Title: Outer membrane protein Omp38 (omp38) in Acinetobacter baumannii

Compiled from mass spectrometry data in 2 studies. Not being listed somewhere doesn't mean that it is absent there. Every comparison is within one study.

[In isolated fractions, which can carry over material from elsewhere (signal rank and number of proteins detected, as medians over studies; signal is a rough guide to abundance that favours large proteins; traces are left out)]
• cultured cells, culture medium — #5 of 820 (1 study)

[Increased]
• Acinetobacter baumannii ATCC 19606 cells; xanthocillin X-resistant mutants vs wild type: 1.9× (n=4)

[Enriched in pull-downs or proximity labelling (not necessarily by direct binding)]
• avidin pull-downs from Acinetobacter baumannii ATCC 19606 cells; XP probe pull-down vs DMSO without probe: 2.6× (n=3)
• avidin pull-downs from cytosol of Acinetobacter baumannii ATCC 19606 cells; XPP probe vs DMSO, UV irradiated, cytosol: 2.3× (n=4)